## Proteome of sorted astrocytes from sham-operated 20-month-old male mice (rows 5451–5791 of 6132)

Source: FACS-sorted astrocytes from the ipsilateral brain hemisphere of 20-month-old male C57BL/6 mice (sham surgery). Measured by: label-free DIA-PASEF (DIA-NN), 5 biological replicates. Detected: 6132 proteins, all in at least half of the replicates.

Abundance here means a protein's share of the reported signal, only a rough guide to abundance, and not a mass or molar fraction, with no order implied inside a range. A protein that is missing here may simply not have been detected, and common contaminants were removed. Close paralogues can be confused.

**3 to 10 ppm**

* A430005L14Rik
* Abcc9
* Abraxas1
* Actr8
* Adcy2
* Aida
* Aktip
* Alg14
* Anapc16
* Ankrd28
* Ankrd44
* Anxa8
* Aox1
* Apob
* Arfip1
* Arhgef11
* Arhgef17
* Arl14ep
* Arl15
* Arl6ip1
* Arl6ip6
* Asap1
* Ascc1
* Ate1
* Atf2
* Atl1
* Atrn
* Bcap29
* Bcl2
* Bcl9l
* Bloc1s4
* C1galt1c1
* Capns2
* Cast
* Cbl
* Cby1
* Ccdc190
* Ccdc88b
* Ccdc9b
* Cdh5
* Cdk12
* Cdk7
* Cep164
* Cep290
* Cgn
* Chd6
* Cib1
* Cldnd1
* Cluap1
* Cnn2
* Cnnm3
* Cnst
* COA4
* Cog5
* Cog8
* Colgalt1
* Commd1
* Cpeb2
* Cradd
* Crtc2
* Cry2
* Ctnna2
* Ctps1
* Cyp7b1
* Dab2ip
* Dao
* Dbx2
* Dcaf11
* Ddx20
* Deptor
* Dera
* Derpc
* Dgke
* Dgkz
* Dhx37
* Dlg4
* Dmac2
* Dnaaf10
* Dnah9
* Dnajc2
* Dnal1
* Dnmt1
* Dop1b
* Dpcd
* Dusp23
* Dync2li1
* Dynlt1
* Dynlt2b
* Dyrk1a
* Efcab2
* Eif1b
* Eif2b2
* Eif2b4
* Eng
* Enpp1
* Epb41l5
* Eps8l2
* Ercc2
* Ercc4
* Esf1
* Esrra
* Evl
* Faah
* Fam120b
* Fam184a
* Far1
* Fitm2
* Frmd4a
* Gab2
* Galnt11
* Gbp6
* Glcci1
* Glmp
* Grwd1
* Gsk3a
* Gtf2h1
* Haus4
* Hcfc2
* Hddc3
* Hectd4
* Heph
* Hgh1
* Hgsnat
* Hid1
* Homer1
* Hpdl
* Hs2st1
* Hsd3b3
* Hycc2
* Ift20
* Igf2r
* Ino80
* Inpp5b
* Ipo11
* Ipo13
* Itga3
* Itga5
* Itpka
* Iyd
* Jakmip3
* Jcad
* Kctd1
* Kctd12b
* Kdm1b
* Kdm5c
* Klf12
* Krt7
* Ldb3
* Lgals8
* Lipe
* Lipt1
* Lonrf3
* Lpin1
* Lsm1
* Lyrm9
* Lysmd1
* Lyz2
* Mafg
* Maged2
* Mapkapk2
* Mcfd2
* Mcrs1
* Med6
* Mef2d
* Meig1
* Mgat1
* Mphosph8
* Mtmr10
* Mtmr9
* Mtnd1
* Mto1
* Mtus1
* Mug1
* Mvb12a
* Mzt2
* Nccrp1
* Ndrg4
* Nes
* Nfatc1
* Nifk
* Nkiras2
* Nol11
* Nop9
* Npr2
* Nr2f1
* Nrxn2
* Nsd1
* Ntmt1
* Ocrl
* Odad1
* Odr4
* Pafah1b3
* Pafah2
* Pagr1a
* Pam
* Pank2
* Paqr4
* Parl
* Pcdhga4
* Pcmtd2
* Pde4b
* Pdlim7
* Pdrg1
* Pex10
* Pex13
* Pfkfb2
* Pgs1
* Phf8
* Pik3ca
* Pik3r4
* Plin4
* Plxdc2
* Polg2
* Polr1e
* Pop1
* Ppat
* Ppm1d
* Ppp1r12b
* Ppp1r3d
* Ppp2r3c
* Ppp4r1
* Prkce
* Prmt3
* Prr12
* Psen1
* Ptk7
* Ptpdc1
* Ptpn6
* Ptprg
* Ptprs
* Pus1
* Pxmp2
* Q8C5K5 Uncharacterized protein CXorf38 homolog
* Qprt
* Qtrt1
* Rab27a
* Rab29
* Rab9b
* Ralbp1
* Rbm4
* Rbpj
* Rcl1
* Rdh10
* Rdh13
* Retsat
* Rfxap
* Rgp1
* Rgs12
* Ripk1
* Rngtt
* Rnpc3
* Rpl7l1
* Rrm2b
* Rtf2
* Samd4b
* Saxo4
* Scaper
* Scarb1
* Scoc
* Sec16b
* Selenoh
* Selenon
* Serpinc1
* Sfswap
* Shfl
* Shoc2
* Shprh
* Sike1
* Slc25a31
* Slc33a1
* Smarcb1
* Smcr8
* Spire1
* Spock2
* Spon1
* Sptb
* Sptlc1
* Srebf2
* Ssna1
* St3gal2
* St6gal1
* Stab1
* Stambpl1
* Stk16
* Surf4
* Surf6
* Taf2
* Taf5l
* Taf8
* Tbcc
* Tbk1
* Tbrg4
* Tefm
* Tfpt
* Tle4
* Tmem143
* Tmem260
* Tnrc6a
* Tor3a
* Tp53bp2
* Tpgs1
* Tprg1l
* Tpst1
* Tpst2
* Trak1
* Trim36
* Trip4
* Ttc39c
* Ttc8
* Ttc9c
* Ttl
* Txndc9
* Ube3c
* Ubr1
* Ubxn10
* Ugt2a3
* Urb2
* Usp2
* Usp25
* Usp3
* Usp34
* Utp14b
* Vps53
* Vps8
* Vwf
* Wbp4
* Wdr7
* Wwc2
* Wwp1
* Yeats2
* Ythdc1
* Zcchc17
* Zfand6
* Zfp384
* Zkscan8
* Zmat5
* Zmym3
* Znf521
* Znf654
* Znf800
* Zscan26